**Urease (CTHT_0060560), Chaetomium thermophilum**

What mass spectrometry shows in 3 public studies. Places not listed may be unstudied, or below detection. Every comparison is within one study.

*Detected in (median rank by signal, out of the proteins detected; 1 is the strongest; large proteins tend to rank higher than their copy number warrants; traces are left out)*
• mycelium: rank 1300 of 3700 (1 study)
• cultured cells: rank 3300 of 5000 (1 study)

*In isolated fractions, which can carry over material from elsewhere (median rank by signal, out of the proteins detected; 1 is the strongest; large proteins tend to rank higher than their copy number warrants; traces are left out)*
• cultured cells, high-molecular-weight SEC fractions: rank 810 of 3000 (1 study)